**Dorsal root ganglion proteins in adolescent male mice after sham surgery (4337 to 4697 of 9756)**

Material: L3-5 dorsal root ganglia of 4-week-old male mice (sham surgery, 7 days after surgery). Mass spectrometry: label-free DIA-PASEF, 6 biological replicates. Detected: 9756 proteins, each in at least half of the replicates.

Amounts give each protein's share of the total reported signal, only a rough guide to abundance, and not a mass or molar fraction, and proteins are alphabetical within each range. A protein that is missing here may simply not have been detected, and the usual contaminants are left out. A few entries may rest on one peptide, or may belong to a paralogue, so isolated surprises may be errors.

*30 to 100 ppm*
gene	accession	protein
Abca2	P41234	ATP-binding cassette sub-family A member 2
Abcd1	P48410	ATP-binding cassette sub-family D member 1
Abhd11	Q8K4F5	sn-1-specific diacylglycerol lipase ABHD11
Acap2	Q6ZQK5	Arf-GAP with coiled-coil, ANK repeat and PH domain-containing protein 2
Ace	P09470	Angiotensin-converting enzyme
Acot8	P58137	Acyl-coenzyme A thioesterase 8
Acss1	Q99NB1	Acetyl-coenzyme A synthetase 2-like, mitochondrial
Adar	Q99MU3	Double-stranded RNA-specific adenosine deaminase
Aga	Q64191	N(4)-(beta-N-acetylglucosaminyl)-L-asparaginase
Aida	Q8C4Q6	Axin interactor, dorsalization-associated protein
Alg10b	Q3UGP8	Dol-P-Glc:Glc(2)Man(9)GlcNAc(2)-PP-Dol alpha-1,2-glucosyltransferase
Ambp	Q07456	Protein AMBP
Ankrd52	Q8BTI7	Serine/threonine-protein phosphatase 6 regulatory ankyrin repeat subunit C
Antxr2	Q6DFX2	Anthrax toxin receptor 2
Aox1	O54754	Aldehyde oxidase 1
Apoc3	P33622	Apolipoprotein C-III
Arl2bp	Q9D385	ADP-ribosylation factor-like protein 2-binding protein
Atf1/Creb1	P81269	Cyclic AMP-dependent transcription factor ATF-1
Atp6ap2	Q9CYN9	Renin receptor
Azgp1	Q64726	Zinc-alpha-2-glycoprotein
Babam1	Q3UI43	BRISC and BRCA1-A complex member 1
Bag1	Q60739	BAG family molecular chaperone regulator 1
Bcl2l1	Q64373	Bcl-2-like protein 1
Bdh2	Q8JZV9	Dehydrogenase/reductase SDR family member 6
Brsk1/Brsk2	Q5RJI5	Serine/threonine-protein kinase BRSK1
C5	P06684	Complement C5
Ca14	Q9WVT6	Carbonic anhydrase 14
Camp	P51437	Cathelicidin antimicrobial peptide
Ccp110	Q7TSH4	Centriolar coiled-coil protein of 110 kDa
Cd163	Q2VLH6	Scavenger receptor cysteine-rich type 1 protein M130
Cd63	P41731	CD63 antigen
Cdk6	Q64261	Cyclin-dependent kinase 6
Cgref1	Q8R1U2	Cell growth regulator with EF hand domain protein 1
Clspn	Q80YR7	Claspin
Cmip	Q9D486	C-Maf-inducing protein
Cnot3	Q8K0V4	CCR4-NOT transcription complex subunit 3
Colec12	Q8K4Q8	Collectin-12
Cpsf3	Q9QXK7	Cleavage and polyadenylation specificity factor subunit 3
Creld2	Q9CYA0	Protein disulfide isomerase Creld2
Crtap	Q9CYD3	Cartilage-associated protein
Csnk1g1/Csnk1g2/Csnk1g3	Q8BTH8	Casein kinase I isoform gamma-1
Csnk1g2/Csnk1g3	Q8BVP5	Casein kinase I isoform gamma-2
Ctr9	Q62018	RNA polymerase-associated protein CTR9 homolog
Cybrd1	Q925G2	Plasma membrane ascorbate-dependent reductase CYBRD1
Cyp2b10	P12791	Cytochrome P450 2B10
Cyth1	Q9QX11	Cytohesin-1
Daam1	Q8BPM0	Disheveled-associated activator of morphogenesis 1
Dab2ip	Q3UHC7	Disabled homolog 2-interacting protein
Dcun1d2	Q8BZJ7	DCN1-like protein 2
Ddx50	Q99MJ9	ATP-dependent RNA helicase DDX50
Dicer1	Q8R418	Endoribonuclease Dicer
Dido1	Q8C9B9	Death-inducer obliterator 1
Dmac2l	Q9CRA7	ATP synthase subunit s, mitochondrial
Dnajb12	Q9QYI4	DnaJ homolog subfamily B member 12
Dpf2	Q61103	Zinc finger protein ubi-d4
Dpp9	Q8BVG4	Dipeptidyl peptidase 9
Dpy19l1	A6X919	Protein C-mannosyl-transferase DPY19L1
Ece1	Q4PZA2	Endothelin-converting enzyme 1
Efr3a	Q8BG67	Protein EFR3 homolog A
Eif5a2	Q8BGY2	Eukaryotic translation initiation factor 5A-2
Elac2	Q80Y81	Zinc phosphodiesterase ELAC protein 2
Eloa	Q8CB77	Elongin-A
Elovl4	Q9EQC4	Very long chain fatty acid elongase 4
Emilin1	Q99K41	EMILIN-1
Epb42	P49222	Protein 4.2
Ephb3	P54754	Ephrin type-B receptor 3
Evc	P57680	EvC complex member EVC
Exoc6b	A6H5Z3	Exocyst complex component 6B
Exosc9	Q9JHI7	Exosome complex component RRP45
F3	P20352	Tissue factor
Fads1	Q920L1	Acyl-CoA (8-3)-desaturase
Fbln1	Q08879	Fibulin-1
Fbln2	P37889	Fibulin-2
Fen1	P39749	Flap endonuclease 1
Fer	P70451	Tyrosine-protein kinase Fer
Fhip1b	Q3U2I3	FHF complex subunit HOOK-interacting protein 1B
Fhit	O89106	Bis(5'-adenosyl)-triphosphatase
Fhl2	O70433	Four and a half LIM domains protein 2
Fibp	Q9JI19	Acidic fibroblast growth factor intracellular-binding protein
Fto	Q8BGW1	Alpha-ketoglutarate-dependent dioxygenase FTO
Gabpa	Q00422	GA-binding protein alpha chain
Galnt14	Q8BVG5	Polypeptide N-acetylgalactosaminyltransferase 14
Gbp4/Gbp6/Gbp7	A4UUI3	Guanylate-binding protein 4
Gca	Q8VC88	Grancalcin
Gga2	Q6P5E6	ADP-ribosylation factor-binding protein GGA2
Git2	Q9JLQ2	ARF GTPase-activating protein GIT2
Glrx2	Q923X4	Glutaredoxin-2, mitochondrial
Gpc1	Q9QZF2	Glypican-1
Gpr89	Q8BS95	Golgi pH regulator
Grwd1	Q810D6	Glutamate-rich WD repeat-containing protein 1
Gstt3	Q99L20	Glutathione S-transferase theta-3
Gtf3c5	Q8R2T8	General transcription factor 3C polypeptide 5
H2-Ab1	H2-Ab1	
Hacl1	Q9QXE0	2-hydroxyacyl-CoA lyase 1
Hdhd3	Q9CYW4	Haloacid dehalogenase-like hydrolase domain-containing protein 3
Herc4	Q6PAV2	Probable E3 ubiquitin-protein ligase HERC4
Hif1an	Q8BLR9	Hypoxia-inducible factor 1-alpha inhibitor
Hmga1	P17095	High mobility group protein HMG-I/HMG-Y
Hnmt	Q91VF2	Histamine N-methyltransferase
Hook2	Q7TMK6	Protein Hook homolog 2
Hspa13	Q8BM72	Heat shock 70 kDa protein 13
Hykk	Q5U5V2	Hydroxylysine kinase
Ift88	Q61371	Intraflagellar transport protein 88 homolog
Igfbp5	Q07079	Insulin-like growth factor-binding protein 5
Ints1	Q6P4S8	Integrator complex subunit 1
Iqcb1	Q8BP00	IQ calmodulin-binding motif-containing protein 1
Irf3	P70671	Interferon regulatory factor 3
Isca1	Q9D924	Iron-sulfur cluster assembly 1 homolog, mitochondrial
Itgb2	P11835	Integrin beta-2
Itprid2	Q922B9	Protein ITPRID2
Kcnb1/Kcnb2	Q03717	Potassium voltage-gated channel subfamily B member 1
Khk	P97328	Ketohexokinase
Klkb1	P26262	Plasma kallikrein
Kyat3	Q71RI9	Kynurenine--oxoglutarate transaminase 3
Lama3	Q61789	Laminin subunit alpha-3
Lhfpl2	Q8BGA2	LHFPL tetraspan subfamily member 2 protein
Lrrc1/Scrib	Q80VQ1	Leucine-rich repeat-containing protein 1
Lyn	P25911	Tyrosine-protein kinase Lyn
Magi2	Q9WVQ1	Membrane-associated guanylate kinase, WW and PDZ domain-containing protein 2
Maneal	Q6P1J0	Glycoprotein endo-alpha-1,2-mannosidase-like protein
Maob	Q8BW75	Amine oxidase [flavin-containing] B
Mapk14	P47811	Mitogen-activated protein kinase 14
Marchf6	Q6ZQ89	E3 ubiquitin-protein ligase MARCHF6
Miga2	Q8BK03	Mitoguardin 2
Mospd1	Q8VEL0	Motile sperm domain-containing protein 1
Mrpl13	Q9D1P0	Large ribosomal subunit protein uL13m
Mrpl14	Q9D1I6	Large ribosomal subunit protein uL14m
Mrpl19	Q9D338	Large ribosomal subunit protein bL19m
Mrpl30	Q9D7N6	Large ribosomal subunit protein uL30m
Mrpl34	Q99N91	Large ribosomal subunit protein bL34m
Mrps2	Q924T2	Small ribosomal subunit protein uS2m
Mrps6	P58064	Small ribosomal subunit protein bS6m
Msto1	Q2YDW2	Protein misato homolog 1
Mtr	A6H5Y3	Methionine synthase
Myof	Q69ZN7	Myoferlin
Naalad2	Q9CZR2	N-acetylated-alpha-linked acidic dipeptidase 2
Ndn	P25233	Necdin
Nectin2	P32507	Nectin-2
Nelfe	P19426	Negative elongation factor E
Nfkb1	P25799	Nuclear factor NF-kappa-B p105 subunit
Nptx1	Q62443	Neuronal pentraxin-1
Ntrk2	P15209	BDNF/NT-3 growth factors receptor
Nubp2	Q9R061	Cytosolic Fe-S cluster assembly factor NUBP2
Nubpl	Q9CWD8	Iron-sulfur cluster transfer protein NUBPL
Nudcd3	Q8R1N4	NudC domain-containing protein 3
Nudt14	Q9D142	Uridine diphosphate glucose pyrophosphatase NUDT14
Nudt16l1	Q8VHN8	Tudor-interacting repair regulator protein
Numb	Q9QZS3	Protein numb homolog
Nup37	Q9CWU9	Nucleoporin Nup37
Nup50	Q9JIH2	Nuclear pore complex protein Nup50
Nynrin	Q5DTZ0	Protein NYNRIN
Ogfr	Q99PG2	Opioid growth factor receptor
Osbpl6	Q8BXR9	Oxysterol-binding protein-related protein 6
Ovca2	Q9D7E3	Esterase OVCA2
Oxsm	Q9D404	3-oxoacyl-[acyl-carrier-protein] synthase, mitochondrial
Pag1	Q3U1F9	Phosphoprotein associated with glycosphingolipid-enriched microdomains 1
Palld	Q9ET54	Palladin
Paox	Q8C0L6	Peroxisomal N(1)-acetyl-spermine/spermidine oxidase
Parp4	E9PYK3	Protein mono-ADP-ribosyltransferase PARP4
Pde12	Q3TIU4	2',5'-phosphodiesterase 12
Pdk1	Q8BFP9	[Pyruvate dehydrogenase (acetyl-transferring)] kinase isozyme 1, mitochondrial
Pdlim2	Q8R1G6	PDZ and LIM domain protein 2
Pes1	Q9EQ61	Pescadillo homolog
Pfkfb4	Q6DTY7	6-phosphofructo-2-kinase/fructose-2,6-bisphosphatase 4
Pgbd5	D3YZI9	PiggyBac transposable element-derived protein 5
Phax	Q9JJT9	Phosphorylated adapter RNA export protein
Phyh	O35386	Phytanoyl-CoA dioxygenase, peroxisomal
Pip5k1a	P70182	Phosphatidylinositol 4-phosphate 5-kinase type-1 alpha
Pithd1	Q8BWR2	PITH domain-containing protein 1
Plcg1	Q62077	1-phosphatidylinositol 4,5-bisphosphate phosphodiesterase gamma-1
Plekha7	Q3UIL6	Pleckstrin homology domain-containing family A member 7
Plscr4	P58196	Phospholipid scramblase 4
Plvap	Q91VC4	Plasmalemma vesicle-associated protein
Polr3f	Q921X6	DNA-directed RNA polymerase III subunit RPC6
Ppip5k2	Q6ZQB6	Inositol hexakisphosphate and diphosphoinositol-pentakisphosphate kinase 2
Ppp3cb	P48453	Serine/threonine-protein phosphatase 2B catalytic subunit beta isoform
Ppp6r2	Q8R3Q2	Serine/threonine-protein phosphatase 6 regulatory subunit 2
Prex1	Q69ZK0	Phosphatidylinositol 3,4,5-trisphosphate-dependent Rac exchanger 1 protein
Prkci	Q62074	Protein kinase C iota type
Prkcq	Q02111	Protein kinase C theta type
Prkd1	Q62101	Serine/threonine-protein kinase D1
Prmt3	Q922H1	Protein arginine N-methyltransferase 3
Prodh	Q9WU79	Proline dehydrogenase 1, mitochondrial
Prps2	Q9CS42	Ribose-phosphate pyrophosphokinase 2
Prrt2	E9PUL5	Proline-rich transmembrane protein 2
Psmd10	Q9Z2X2	26S proteasome non-ATPase regulatory subunit 10
Ptk2	P34152	Focal adhesion kinase 1
Qrich1	Q3UA37	Transcriptional regulator QRICH1
Rabep2	Q91WG2	Rab GTPase-binding effector protein 2
Ralgapb	Q8BQZ4	Ral GTPase-activating protein subunit beta
Ranbp6	Q8BIV3	Ran-binding protein 6
Rap2c	Q8BU31	Ras-related protein Rap-2c
Rbp4	Q00724	Retinol-binding protein 4
Rem2	Q8VEL9	GTP-binding protein REM 2
Rhot2	Q8JZN7	Mitochondrial Rho GTPase 2
Rimoc1	Q8BR90	RAB7A-interacting MON1-CCZ1 complex subunit 1
Rnf13	O54965	E3 ubiquitin-protein ligase RNF13
Rnf141	Q99MB7	RING finger protein 141
Rnf181	Q9CY62	E3 ubiquitin-protein ligase RNF181
Rpap1	Q80TE0	RNA polymerase II-associated protein 1
Rph3a	P47708	Rabphilin-3A
Rpia	P47968	Ribose-5-phosphate isomerase
Rps19bp1	Q8C6B9	Active regulator of SIRT1
Rras2	P62071	Ras-related protein R-Ras2
Rrm2b	Q6PEE3	Ribonucleoside-diphosphate reductase subunit M2 B
Rxrb	P28704	Retinoic acid receptor RXR-beta
Safb2	Q80YR5	Scaffold attachment factor B2
Sag	P20443	S-arrestin
Sash1	P59808	SAM and SH3 domain-containing protein 1
Scoc	Q78YZ6	Short coiled-coil protein
Serpine2	Q07235	Glia-derived nexin
Sh3tc2	Q80VA5	SH3 domain and tetratricopeptide repeat-containing protein 2
Shroom2	A2ALU4	Protein Shroom2
Slain2	Q8CI08	SLAIN motif-containing protein 2
Slc47a1	Q8K0H1	Multidrug and toxin extrusion protein 1
Slc4a2	P13808	Anion exchange protein 2
Slc9a1	Q61165	Sodium/hydrogen exchanger 1
Smad4	P97471	Mothers against decapentaplegic homolog 4
Smarcd2	Q99JR8	SWI/SNF-related matrix-associated actin-dependent regulator of chromatin subfamily D member 2
Smchd1	Q6P5D8	Structural maintenance of chromosomes flexible hinge domain-containing protein 1
Snap29	Q9ERB0	Synaptosomal-associated protein 29
Snx14	Q8BHY8	Sorting nexin-14
Sphkap	Q6NSW3	A-kinase anchor protein SPHKAP
Spin1	Q61142	Spindlin-1
Stag2	O35638	Cohesin subunit SA-2
Stard13	Q923Q2	StAR-related lipid transfer protein 13
Ston1	Q8CDJ8	Stonin-1
Sumf2	Q8BPG6	Inactive C-alpha-formylglycine-generating enzyme 2
Synpo	Q8CC35	Synaptopodin
Syt1/Syt2	P46096	Synaptotagmin-1
Szt2	A2A9C3	KICSTOR complex protein SZT2
Tatdn1	Q6P8M1	Deoxyribonuclease TATDN1
Tbl1xr1	Q8BHJ5	F-box-like/WD repeat-containing protein TBL1XR1
Tcof1	O08784	Treacle protein
Tdrkh	Q80VL1	Tudor and KH domain-containing protein
Tdrp	Q8C5P7	Testis development-related protein
Tead1/Tead3	P30051	Transcriptional enhancer factor TEF-1
Tet1	Q3URK3	Methylcytosine dioxygenase TET1
Tgfbr3	O88393	Transforming growth factor beta receptor type 3
Thoc1	Q8R3N6	THO complex subunit 1
Thyn1	Q91YJ3	Thymocyte nuclear protein 1
Tm9sf1	Q9DBU0	Transmembrane 9 superfamily member 1
Tmem176a	Q9DCS1	Transmembrane protein 176A
Tmem50b	Q9D1X9	Transmembrane protein 50B
Tmem87b	Q8BKU8	Transmembrane protein 87B
Tnrc6b	Q8BKI2	Trinucleotide repeat-containing gene 6B protein
Tpcn1	Q9EQJ0	Two pore calcium channel protein 1
Trappc1	Q5NCF2	Trafficking protein particle complex subunit 1
Trappc3l	Q4KL14	Trafficking protein particle complex subunit 3-like protein
Trappc5	Q9CQA1	Trafficking protein particle complex subunit 5
Trappc9	Q3U0M1	Trafficking protein particle complex subunit 9
Trim33	Q99PP7	E3 ubiquitin-protein ligase TRIM33
Tsc22d1	P62500	TSC22 domain family protein 1
Tspan7	Q62283	Tetraspanin-7
Tspyl4	Q8VD63	Testis-specific Y-encoded-like protein 4
Ttc19	Q8CC21	Tetratricopeptide repeat protein 19, mitochondrial
Ttc39c	Q8VE09	Tetratricopeptide repeat protein 39C
Twf2	Q9Z0P5	Twinfilin-2
Txnl4a	P83877	Thioredoxin-like protein 4A
Ubr5	Q80TP3	E3 ubiquitin-protein ligase UBR5
Usp8	Q80U87	Ubiquitin carboxyl-terminal hydrolase 8
Vipas39	Q8BGQ1	Spermatogenesis-defective protein 39 homolog
Vps37a	Q8CHS8	Vacuolar protein sorting-associated protein 37A
Washc3	Q9CR27	WASH complex subunit 3
Wdr53	Q9DB94	WD repeat-containing protein 53
Wdr77	Q99J09	Methylosome protein WDR77
Wwox	Q91WL8	WW domain-containing oxidoreductase
Xaf1	Q5NBU8	XIAP-associated factor 1
Xpot	Q9CRT8	Exportin-T
Yap1	P46938	Transcriptional coactivator YAP1
Zmat2	Q9CPW7	Zinc finger matrin-type protein 2
Znf512	Q69Z99	Zinc finger protein 512

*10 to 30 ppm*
gene	protein id	protein
Abcg1	Q64343	ATP-binding cassette sub-family G member 1
Acbd6	Q9D061	Acyl-CoA-binding domain-containing protein 6
Anapc4	Q91W96	Anaphase-promoting complex subunit 4
Anapc5	Q8BTZ4	Anaphase-promoting complex subunit 5
Appl2	Q8K3G9	DCC-interacting protein 13-beta
Arfgap1	Q9EPJ9	ADP-ribosylation factor GTPase-activating protein 1
Arhgap25	Q8BYW1	Rho GTPase-activating protein 25
Baiap2	Q8BKX1	BAR/IMD domain-containing adapter protein 2
Bid	P70444	BH3-interacting domain death agonist
Cacna1c	Q01815	Voltage-dependent L-type calcium channel subunit alpha-1C
Camkk1	Q8VBY2	Calcium/calmodulin-dependent protein kinase kinase 1
Ccz1	Q8C1Y8	Vacuolar fusion protein CCZ1 homolog
Cdh13	Q9WTR5	Cadherin-13
Cetn1/Cetn2	P41209	Centrin-1
Chp2	Q9D869	Calcineurin B homologous protein 2
Commd2	Q8BXC6	COMM domain-containing protein 2
Creb1	Q01147	Cyclic AMP-responsive element-binding protein 1
Ctdnep1	Q3TP92	CTD nuclear envelope phosphatase 1
Daam2	Q80U19	Disheveled-associated activator of morphogenesis 2
Dnajb6	O54946	DnaJ homolog subfamily B member 6
Exosc6	Q8BTW3	Exosome complex component MTR3
Fads6	Q80UG1	Fatty acid desaturase 6
Fam241b	Q9D882	Protein FAM241B
Fbxo3	Q9DC63	F-box only protein 3
Gas2l1	Q8JZP9	GAS2-like protein 1
Golga7	Q91W53	Golgin subfamily A member 7
Hdhd5	Q91WM2	Haloacid dehalogenase-like hydrolase domain-containing 5
Hebp1	Q9R257	Heme-binding protein 1
Hmbs	P22907	Porphobilinogen deaminase
Hmgcr	Q01237	3-hydroxy-3-methylglutaryl-coenzyme A reductase
Hps3	Q91VB4	BLOC-2 complex member HPS3
Ift140	E9PY46	Intraflagellar transport protein 140 homolog
Ift172	Q6VH22	Intraflagellar transport protein 172 homolog
Igf1r	Q60751	Insulin-like growth factor 1 receptor
Ighm	P01872	Immunoglobulin heavy constant mu
Ints7	Q7TQK1	Integrator complex subunit 7
Kpna2	P52293	Importin subunit alpha-1
Lgalsl	Q8VED9	Galectin-related protein
Limk1	P53668	LIM domain kinase 1
Lmbrd1	Q8K0B2	Lysosomal cobalamin transport escort protein LMBD1
Madd	Q80U28	MAP kinase-activating death domain protein
Map2k3/Map2k6	O09110	Dual specificity mitogen-activated protein kinase kinase 3
Med24	Q99K74	Mediator of RNA polymerase II transcription subunit 24
Mrpl17	Q9D8P4	Large ribosomal subunit protein bL17m
Mrps12	O35680	Small ribosomal subunit protein uS12m
Mrps28	Q9CY16	Small ribosomal subunit protein bS1m
Myl1	P05977	Myosin light chain 1/3, skeletal muscle isoform
Ncor2	Q9WU42	Nuclear receptor corepressor 2
Ndfip2	Q91ZP6	NEDD4 family-interacting protein 2
Nelfb	Q8C4Y3	Negative elongation factor B
Nenf	Q9CQ45	Neudesin
Nexn	Q7TPW1	Nexilin
Nf2	P46662	Merlin
Nup210	Q9QY81	Nuclear pore membrane glycoprotein 210
Otof	Q9ESF1	Otoferlin
Papola	Q61183	Poly(A) polymerase alpha
Paqr6	Q6TCG5	Membrane progestin receptor delta
Pex1	Q5BL07	Peroxisomal ATPase PEX1
Pip5k1c	O70161	Phosphatidylinositol 4-phosphate 5-kinase type-1 gamma
Pkn2	Q8BWW9	Serine/threonine-protein kinase N2
Pon3	Q62087	Serum paraoxonase/lactonase 3
Prickle2	Q80Y24	Prickle-like protein 2
Prpf38a	Q4FK66	Pre-mRNA-splicing factor 38A
Pum3	Q8BKS9	Pumilio homolog 3
Qsox2	Q3TMX7	Sulfhydryl oxidase 2
Rad50	P70388	DNA repair protein RAD50
Rnf126	Q91YL2	E3 ubiquitin-protein ligase RNF126
Rps6kb1	Q8BSK8	Ribosomal protein S6 kinase beta-1
S1pr3	Q9Z0U9	Sphingosine 1-phosphate receptor 3
Sco2	Q8VCL2	Protein SCO2 homolog, mitochondrial
Sema4b	Q62179	Semaphorin-4B
Sgpp1	Q9JI99	Sphingosine-1-phosphate phosphatase 1
Slc25a35	Q5SWT3	Solute carrier family 25 member 35
Slc33a1	Q99J27	Acetyl-coenzyme A transporter 1
Slc35e1	Q8CD26	Solute carrier family 35 member E1
Smg9	Q9DB90	Nonsense-mediated mRNA decay factor SMG9
Sox10	Q04888	Transcription factor SOX-10
Stxbp2	Q64324	Syntaxin-binding protein 2
Sytl2	Q99N50	Synaptotagmin-like protein 2
Thnsl2	Q80W22	Threonine synthase-like 2
Timm17a	Q9Z0V8	Mitochondrial import inner membrane translocase subunit Tim17-A
Tmem192	Q9CXT7	Transmembrane protein 192
Tor1b	Q9ER41	Torsin-1B
Tprg1l	Q9DBS2	Tumor protein p63-regulated gene 1-like protein
Tubgcp3	P58854	Gamma-tubulin complex component 3
Ube2g1	P62254	Ubiquitin-conjugating enzyme E2 G1
Wdr19	Q3UGF1	WD repeat-containing protein 19
Wdr5	P61965	WD repeat-containing protein 5
Xrn1	P97789	5'-3' exoribonuclease 1